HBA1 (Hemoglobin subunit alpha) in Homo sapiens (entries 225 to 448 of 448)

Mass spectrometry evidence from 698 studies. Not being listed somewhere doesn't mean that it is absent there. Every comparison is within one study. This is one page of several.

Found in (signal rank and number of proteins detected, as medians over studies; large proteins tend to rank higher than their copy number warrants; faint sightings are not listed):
* uterine fluid  no. 150 of 2400 (1 study)
* seminal plasma  no. 83 of 780 (1 study)
* inner limiting membrane  no. 78 of 670 (1 study)
* platelet-rich fibrin  no. 41 of 180 (1 study)
* nucleus pulposus  no. 66 of 450 (2 studies, 42 to 91)
* decidua  no. 140 of 1900 (1 study)
* sputum  no. 100 of 960 (5 studies, 2 to 140)
* blood serum  no. 58 of 310 (34 studies, middle half 47 to 74)
* tumor  no. 270 of 6200 (1 study)
* cord blood plasma  no. 42 of 150 (1 study)
* adipose tissue mast cells  no. 190 of 3000 (1 study)
* pancreatic islets  no. 250 of 4700 (3 studies, 150 to 1500)
* CD34+ hematopoietic stem/progenitor cells  no. 330 of 7000 (1 study)
* palmar fascia  no. 52 of 160 (1 study)
* saliva (microbial community with Homo sapiens)  no. 140 of 1100 (1 study)
* aqueous humor  no. 120 of 740 (6 studies, 41 to 190)
* blood platelets  no. 190 of 1900 (3 studies, 53 to 290)
* dental plaque (microbial community with Homo sapiens)  no. 220 of 2500 (1 study)
* articular cartilage  no. 110 of 560 (2 studies, 61 to 150)
* cartilage  no. 120 of 620 (1 study)
* umbilical cord blood  no. 220 of 2200 (1 study)
* gastric tumor stroma  no. 180 of 1500 (1 study)
* cerebrospinal fluid  no. 130 of 780 (25 studies, middle half 63 to 230)
* cerebrospinal fluid (Homo sapiens with Streptococcus pneumoniae)  no. 62 of 160 (1 study)
* liver perfusate  no. 64 of 170 (1 study)
* exhaled breath condensate (Homo sapiens with Mycobacterium tuberculosis)  no. 81 of 240 (1 study)
* kidney cortex  no. 310 of 3100 (3 studies, 150 to 360)
* vitreous humor  no. 140 of 600 (4 studies, 95 to 420)
* urine  no. 160 of 780 (14 studies, middle half 78 to 220)
* peripheral blood mononuclear cells  no. 460 of 6300 (2 studies, 68 to 860)
* primary hepatocytes  no. 440 of 5400 (2 studies, 190 to 700)
* HepaRG cells  no. 300 of 2200 (1 study)
* seroma fluid  no. 93 of 210 (1 study)
* annulus fibrosus  no. 66 of 100 (1 study)
* memory T cells  no. 490 of 5500 (1 study)
* CD34+ bone marrow cells  no. 450 of 4100 (1 study)
* skin epidermis  no. 110 of 240 (1 study)
* testis  no. 570 of 5700 (1 study)
* exocrine pancreas  no. 620 of 6700 (1 study)
* skin mast cells  no. 470 of 2900 (1 study)
* stool  no. 170 of 370 (1 study)
* jejunal enteroids  no. 760 of 6700 (1 study)
* semen  no. 360 of 1300 (2 studies, 180 to 540)
* blood neutrophils  no. 610 of 3500 (8 studies, middle half 280 to 1900)
* lens capsule  no. 290 of 700 (2 studies, 140 to 440)
* municipal wastewater influent (microbial community with Homo sapiens)  no. 1200 of 9000 (1 study)
* sperm  no. 640 of 2300 (5 studies, 86 to 2200)
* chronic lymphocytic leukemia cells  no. 870 of 4000 (2 studies, 860 to 870)
* feces (microbial community with Homo sapiens)  no. 580 of 1600 (1 study)
* tear fluid and conjunctival cells  no. 500 of 1100 (1 study)
* naive T cells  no. 1100 of 5400 (1 study)
* skin dermal-epidermal junction  no. 470 of 920 (1 study)
* hepatocytes  no. 960 of 3400 (6 studies, 520 to 2100)
* neutrophils  no. 1100 of 3100 (2 studies, 530 to 1700)
* tear fluid  no. 1100 of 2100 (4 studies, 320 to 1900)
* CD4+CCR6+ T cells  no. 2000 of 5000 (1 study)
* cardiac organoids  no. 1800 of 3900 (1 study)
* monocytes  no. 2000 of 3900 (1 study)
* mesenchymal stem cells  no. 4500 of 7500 (1 study)

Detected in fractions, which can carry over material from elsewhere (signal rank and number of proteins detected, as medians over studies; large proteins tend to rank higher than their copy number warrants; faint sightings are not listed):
* liver, RIPA-soluble fraction  no. 1 of 2200 (1 study)
* brain, total lysate  no. 1 of 1100 (1 study)
* blood, depleted of abundant proteins  no. 1 of 710 (1 study)
* lung, soluble fraction  no. 2 of 2300 (1 study)
* breast adipose tissue, extracellular vesicles  no. 2 of 2300 (1 study)
* substantia nigra, neuromelanin granules  no. 2 of 1800 (1 study)
* liver, microsomes  no. 3 of 3800 (1 study)
* skin, cellular extract  no. 2 of 1500 (1 study)
* hemodialysis filter membrane eluate, eluate  no. 3 of 1000 (1 study)
* wound fluid, peptides below 30 kDa  no. 1 of 110 (1 study)
* red blood cells, membrane vesicles  no. 2 of 410 (1 study)
* bone marrow, extracellular vesicles  no. 4 of 950 (1 study)
* aorta, whole extract  no. 5 of 1200 (1 study)
* liver, low-speed pellet  no. 11 of 3600 (1 study)
* frontal cortex, high-speed pellet  no. 8 of 1100 (1 study)
* musculoskeletal amyloidoma, Congo red-positive regions  no. 4 of 260 (1 study)
* cord blood plasma, depleted of abundant proteins  no. 3 of 140 (1 study)
* liver, RIPA-insoluble fraction  no. 11 of 1600 (1 study)
* stomach, ultrafiltrate below 10 kDa  no. 12 of 1700 (1 study)
* ascites, soluble fraction  no. 6 of 380 (1 study)
* aorta, anion exchange late peak  no. 11 of 1200 (1 study)
* retina, extracellular vesicles  no. 12 of 1300 (1 study)
* Brodmann area 39 cortex, sarkosyl-insoluble fraction  no. 12 of 1200 (1 study)
* red blood cells, membranes  no. 10 of 770 (2 studies, 2 to 18)
* aorta, anion exchange early peak  no. 13 of 1200 (1 study)
* glioblastoma CUSA fluid, <10 kDa fraction  no. 3 of 57 (1 study)
* adipocytes, extracellular vesicles  no. 13 of 920 (1 study)
* bronchoalveolar lavage fluid, depleted of abundant proteins  no. 18 of 1700 (1 study)
* spinal cord, insoluble fraction  no. 12 of 690 (1 study)
* substantia nigra pars compacta, neuromelanin granules  no. 17 of 1200 (1 study)
* stromal vascular fraction, extracellular vesicles  no. 10 of 390 (1 study)
* fetal cortex cerebroids, insoluble extracellular matrix fraction  no. 26 of 2500 (1 study)
* leukocyte- and platelet-rich fibrin, culture medium  no. 16 of 900 (1 study)
* stomach, ultrafiltrate fraction (<10 kDa)  no. 11 of 410 (1 study)
* atherosclerotic plaque, culture medium  no. 12 of 470 (1 study)
* kidney machine perfusate, depleted of abundant proteins  no. 14 of 600 (1 study)
* aorta, heparin cation exchange peak  no. 25 of 1900 (1 study)
* fetal cortex cerebroids, soluble ECM fraction  no. 32 of 2800 (1 study)
* skeletal muscle, mitochondria-enriched fraction  no. 22 of 1100 (1 study)
* wound fluid, peptide fraction (<30 kDa filtrate)  no. 20 of 840 (1 study)
* frontal cortex, sarkosyl-insoluble fraction  no. 19 of 720 (1 study)
* cingulate gyrus, sarkosyl-insoluble fraction  no. 25 of 1100 (1 study)
* lung, insoluble fraction  no. 29 of 1400 (1 study)
* endometrial tumor, extracellular vesicles  no. 28 of 900 (1 study)
* blood plasma, extracellular vesicles  no. 27 of 740 (17 studies, middle half 15 to 67)
* carotid atherosclerotic plaque, extracellular vesicles  no. 32 of 980 (2 studies, 31 to 33)
* saliva, extracellular vesicles  no. 28 of 660 (3 studies, 10 to 55)
* angular gyrus, Sarkosyl-soluble fraction  no. 73 of 4000 (1 study)
* middle frontal gyrus, membranes  no. 49 of 1700 (1 study)
* appendix, lysosome-enriched fraction  no. 58 of 2100 (1 study)
* aortic valve, extracellular vesicles  no. 39 of 900 (1 study)
* platelet-rich fibrin bioink secretome, secretome  no. 15 of 130 (1 study)
* dermis, salt-extractable matrix  no. 33 of 640 (1 study)
* metastatic melanoma tissue, extracellular vesicles  no. 110 of 6000 (1 study)
* cerebral cortex, synaptoneurosomes  no. 100 of 5400 (1 study)
* blood plasma, extracellular vesicles (Homo sapiens with Leishmania infantum)  no. 25 of 300 (1 study)
* placenta, culture medium  no. 33 of 360 (1 study)
* lung scaffold, decellularized extracellular matrix  no. 41 of 480 (1 study)
* blood serum, pH 7 aqueous phase fraction  no. 25 of 170 (1 study)
* omentum, extracellular matrix  no. 52 of 730 (1 study)
* blood serum, pH 3 aqueous phase fraction  no. 22 of 130 (1 study)
* pericardial fluid, depleted of abundant proteins  no. 38 of 380 (1 study)
* brain, sarkosyl-insoluble fraction  no. 98 of 2500 (1 study)
* platelets, extracellular vesicles  no. 66 of 810 (1 study)
* aortic valve, core matrisome extract  no. 70 of 740 (1 study)
* blood serum, extracellular vesicles  no. 72 of 580 (2 studies, 71 to 72)
* blood plasma, perchloric acid-soluble fraction  no. 78 of 660 (1 study)
* blood plasma, depleted of abundant proteins  no. 74 of 560 (21 studies, middle half 33 to 89)
* brain tumor, extracellular matrix  no. 58 of 340 (1 study)
* blood plasma, HDL  no. 44 of 200 (1 study)
* cerebral cortex, insoluble fraction  no. 110 of 1200 (1 study)
* palmar fascia, culture medium  no. 39 of 140 (1 study)
* blood serum, depleted of abundant proteins  no. 86 of 600 (12 studies, middle half 59 to 120)
* urine, extracellular vesicles  no. 110 of 960 (10 studies, middle half 62 to 160)
* amniotic fluid, depleted of abundant proteins (Homo sapiens with Human cytomegalovirus)  no. 120 of 960 (1 study)
* gastric mucus, mucus  no. 120 of 970 (1 study)
* skin, soluble ECM extract  no. 100 of 700 (1 study)
* skin, amyloid fibril extract  no. 170 of 1900 (1 study)
* subventricular zone, extracellular matrix  no. 110 of 700 (1 study)
* brain microvessels, microvessels  no. 170 of 1600 (1 study)
* myeloma plasma cells, cell surface  no. 190 of 2000 (1 study)
* fetal cortex cerebroids, cellular CHAPS-soluble fraction  no. 220 of 2700 (1 study)
* angular gyrus, sarkosyl-insoluble fraction  no. 370 of 7500 (1 study)
* frontal cortex, extracellular matrix  no. 130 of 900 (1 study)
* ascites, extracellular vesicles  no. 180 of 1600 (2 studies, 7 to 350)
* blood serum, extracellular vesicles (Homo sapiens with Mycobacterium tuberculosis)  no. 88 of 390 (1 study)
* retinal pigment epithelium, mitochondria-enriched fraction  no. 300 of 4100 (1 study)
* hippocampus, extracellular matrix  no. 120 of 500 (1 study)
* glomerulus, extracellular matrix-enriched fraction  no. 190 of 1100 (1 study)
* cerebrospinal fluid, bead-enriched fraction  no. 170 of 880 (1 study)
* substantia nigra, synaptosomes  no. 200 of 1100 (1 study)
* brain white matter, myelin  no. 440 of 4600 (1 study)
* parietal cortex, extracellular matrix  no. 160 of 590 (1 study)
* cerebral cortex, sarkosyl-insoluble fraction  no. 460 of 1800 (1 study)
* Ewing sarcoma xenograft tumors, plasma membrane (Homo sapiens with Mus musculus)  no. 520 of 1800 (1 study)

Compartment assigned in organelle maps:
* nucleus  THP-1 cells, iNeurons

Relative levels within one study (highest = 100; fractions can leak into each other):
* white adipose tissue 100, stromal vascular fraction 65, adipocytes 3
* fractions of blood plasma: extracellular vesicles 100, whole 30, depleted of abundant proteins 1
* red blood cells 100, reticulocytes 54, bone marrow reticulocytes 21
* gastric tumor tissue immune cells 100, gastric tumor stroma 42, gastric tumor tissue 4
* red blood cells 100, blood plasma 12, dermal interstitial fluid 2
* fractions of aorta: whole extract 100, anion exchange late peak 56, anion exchange early peak 46
* fractions of aorta: whole extract 100, anion exchange late peak 74, heparin cation exchange peak 32

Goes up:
* blood plasma fractions of elderly patients after depletion of abundant proteins; activated platelet-rich plasma vs platelet-poor plasma: 4.1x (n=32)
* large extracellular vesicles isolated from blood plasma of healthy adults; 7 days storage vs immediate processing, citrate tube: 14x (n=3)
* serum of patients undergoing elective major surgery; end of surgery vs before surgery: 7.9x (n=20)
* human carotid artery tissue; complicated lesion vs atheromatous plaque: 7x (n=5)
* cerebrospinal fluid from human donors; 0.01% blood spike-in vs no blood: 6.5x (n=4)
* cerebrospinal fluid from human donors; 0.1% blood spike-in vs no blood: 56x (n=4)
* cerebrospinal fluid from human donors; 1% blood spike-in vs no blood: 290x (n=4)
* purified Chlamydia trachomatis L2 elementary bodies after incubation with human serum; normal human serum vs heat-inactivated human serum: 2.8x (n=3)
* stool from people with a positive fecal immunochemical test; colorectal cancer vs no lesion: 3.6x (n=46)
* formalin-fixed paraffin-embedded endomyocardial biopsies from human heart; ATTR amyloidosis vs AL amyloidosis: 1.9x (n=28)
* infrarenal abdominal aorta tissue from human adults; aneurysm tissue without thrombus vs control aorta: 13x (n=5)
* prefrontal cortex grey matter (Brodmann area 9) of adult men; Parkinson's disease vs aged controls without neurological disease: 1.8x (n=14)
* whole saliva of adults aged 55-64 years; periodontitis vs periodontally healthy: 2.7x (n=15)
* full-thickness skin biopsies from leg wounds of healthy older adults; 2 days after wounding vs 1 day after wounding: 4.3x (n=14)
* full-thickness skin biopsies from leg wounds of healthy older adults; 7 days after wounding vs 1 day after wounding: 3.5x (n=14)
* laser-microdissected grey matter of temporal cortex from human post-mortem brain; semantic dementia vs non-demented controls: 1.6x (n=22)
* tissue-engineered human veins; reconditioning with whole blood vs decellularized: 4.6x (n=15)

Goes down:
* adrenal gland tissue from children; adrenocortical tumour vs normal adrenal tissue: 4x (n=32)
* blood plasma of children; MIS-C acute stage vs febrile viral infection: 1.8x (n=16)
* plasma-derived extracellular vesicles from patients with visceral leishmaniasis; 1 month after liposomal amphotericin B treatment vs active disease before treatment: 3.5x (n=3, technical repeats)
* plasma-derived extracellular vesicles from patients with visceral leishmaniasis; 3 months after liposomal amphotericin B treatment vs active disease before treatment: 4.9x (n=3, technical repeats)
* high-abundance-protein-depleted serum from adult humans; COVID-19 patients vs healthy controls: 3.1x (n=7)
* human bone marrow reticulocytes vs human circulating reticulocytes isolated from peripheral blood; bone marrow (immature) reticulocytes vs circulating reticulocytes: 2.6x (n=4)
* primary chronic lymphocytic leukemia B cells from peripheral blood of patients, cultured ex vivo; 48 h after BCR stimulation vs before stimulation: 1.7x (n=6)
* formalin-fixed paraffin-embedded tissue from colorectal cancer patients; primary colorectal cancer tumour vs normal colon tissue: 1.6x (n=16)
* colorectal adenocarcinoma tissue of colorectal cancer patients vs colonic mucosa of colorectal cancer patients; colorectal adenocarcinoma vs matched benign colonic mucosa: 1.9x (n=15)
* microdissected parenchymal regions of pancreas from pancreatic ductal adenocarcinoma patients; neoplastic parenchyma vs histologically healthy acinar parenchyma: 3.7x (n=9)
* formalin-fixed paraffin-embedded kidney transplant biopsies from patients; T-cell-mediated rejection vs stable graft function control: 3.3x (n=5, technical repeats)
* formalin-fixed paraffin-embedded kidney transplant biopsies from patients; polyomavirus BK nephropathy vs stable graft function control: 4.3x (n=5, technical repeats)
* liver tissue from patients with hepatocellular carcinoma; hepatocellular carcinoma tumor vs adjacent non-tumor tissue: 2.3x (n=124)
* RIPA-soluble protein fraction of human liver tissue; severe alcohol-related hepatitis vs healthy liver: 3.3x (n=11)
* RIPA-soluble protein fraction of human liver tissue; alcohol-related cirrhosis vs healthy liver: 2.1x (n=11)
* surgically resected lung tissue from lung adenocarcinoma patients; lung adenocarcinoma vs matched adjacent normal lung: 24x (n=22)
* lung tissue of non-small cell lung cancer patients; lung tumor vs normal tumor-adjacent tissue: 2.7x (n=25)
* prostate tissue from men after radical prostatectomy; prostate cancer (all five grades pooled) vs benign prostatic hyperplasia: 2.9x (n=5)
* erythrocyte membrane vesicles extruded from ghosts of human donor erythrocytes; blood frozen at -80 °C for 21 days vs fresh, extruded vesicles: 3.3x (n=3)
* saliva of adults with stage III grade C periodontitis; 1 month after non-surgical periodontal treatment vs before treatment: 3.6x (n=10)
* saliva of adults with stage III grade C periodontitis; 6 months after non-surgical periodontal treatment vs before treatment: 3.1x (n=10)
* skin biopsies of human volunteers and psoriasis patients; lesional vs normally looking skin of psoriasis patients: 2.3x (n=5)
* sputum of adults and adolescents; primary ciliary dyskinesia vs cystic fibrosis before therapy: 5x (n=29)

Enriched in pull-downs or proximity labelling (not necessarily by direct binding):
* KMT2A-rearranged B-cell precursor acute lymphoblastic leukemia patient-derived xenograft cells isolated from spleens of NSG mice; surface biotinylation pull-down vs non-biotinylated control: 2.8x (n=11)

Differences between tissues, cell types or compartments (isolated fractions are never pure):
* Homo sapiens; primary adipocytes vs stromal vascular fraction: 25x lower (n=7)
* guanidine-HCl extracts of thoracic aortic aneurysm tissue from patients; anion exchange late peak vs protein extract: 1.7x lower (n=3)
* guanidine-HCl extracts of thoracic aortic aneurysm tissue from patients; anion exchange early peak vs protein extract: 2x lower (n=3)
* guanidine-HCl extracts of thoracic aortic aneurysm tissue from patients; heparin cation exchange peak vs protein extract: 2.9x lower (n=4)
* extracellular vesicles isolated by density gradient from postmortem brain tissue of individuals with Alzheimer's disease; density fraction 4 (endo-lysosomal-enriched EVs) vs fraction 1 (plasma membrane-enriched EVs): 3.1x lower (n=8)
* extracellular vesicles isolated by density gradient from postmortem brain tissue of individuals with Alzheimer's disease; density fraction 7 (mitochondria-enriched EVs) vs fraction 4 (endo-lysosomal-enriched EVs): 1.6x lower (n=8)
* extracellular vesicles isolated by density gradient from postmortem brain tissue of individuals with Alzheimer's disease; density fraction 8 vs fraction 1: 5.7x lower (n=5)
* Homo sapiens; artery vs adjacent parenchyma, non-demented control: 60x higher (n=4)
* cortical brain tissue of healthy adult humans; isolated cerebral vessels vs bulk cortical tissue: 6.5x lower (n=4)
* microdissected layers of human developing neocortex; cortical plate vs ventricular zone: 2.2x lower (n=4, technical repeats)
* laser-capture microdissected formalin-fixed lung tissue from humans; epithelium overlying fibroblastic foci vs IPF alveoli: 2.7x lower (n=11)
* laser-capture microdissected formalin-fixed lung tissue from humans; fibroblastic foci vs IPF alveoli: 3.9x lower (n=12)
* Homo sapiens; tumor cell regions vs cancer-associated fibroblast regions: 8.9x lower (n=3)
* Homo sapiens; red blood cells vs dermal interstitial fluid: 27x higher (n=5)
* Homo sapiens; tumor cell compartment vs stroma compartment, primary tumor: 2.7x lower (n=12)
* Homo sapiens; visceral vs subcutaneous adipose tissue: 3.1x lower (n=32)

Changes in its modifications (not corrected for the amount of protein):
* K12 ubiquitylation (GlyGly on lysine) (P69905): left atrial appendage tissue of patients undergoing cardiac valve surgery; atrial fibrillation vs sinus rhythm: 1.6x lower (n=3)
* K140 ubiquitylation (GlyGly on lysine) (P69905): left atrial appendage tissue of patients undergoing cardiac valve surgery; atrial fibrillation vs sinus rhythm: 1.5x lower (n=3)
* K17 ubiquitylation (GlyGly on lysine) (P69905): left atrial appendage tissue of patients undergoing cardiac valve surgery; atrial fibrillation vs sinus rhythm: 1.5x lower (n=3)
* K62 ubiquitylation (GlyGly on lysine) (P69905): left atrial appendage tissue of patients undergoing cardiac valve surgery; atrial fibrillation vs sinus rhythm: 1.6x lower (n=3)
* K8 ubiquitylation (GlyGly on lysine) (P69905): left atrial appendage tissue of patients undergoing cardiac valve surgery; atrial fibrillation vs sinus rhythm: 1.6x lower (n=3)